## Pseudomonas aeruginosa Putative two-component response regulator (dmsR)

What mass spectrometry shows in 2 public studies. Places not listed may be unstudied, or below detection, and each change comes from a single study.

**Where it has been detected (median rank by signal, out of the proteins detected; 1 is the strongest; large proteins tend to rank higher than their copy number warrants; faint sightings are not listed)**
cultured cells	no. 2100 of 3500 (2 studies, 1600 to 2700)

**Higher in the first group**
Pseudomonas aeruginosa UCBPP-PA14 cells in MOPS minimal medium; transition to carbon starvation (immediately after switch) vs 48 h nitrogen starvation: 1.7x (n=4)
Pseudomonas aeruginosa UCBPP-PA14 cells in MOPS minimal medium; 24 h carbon starvation (after nitrogen starvation) vs 48 h nitrogen starvation: 1.9x (n=4)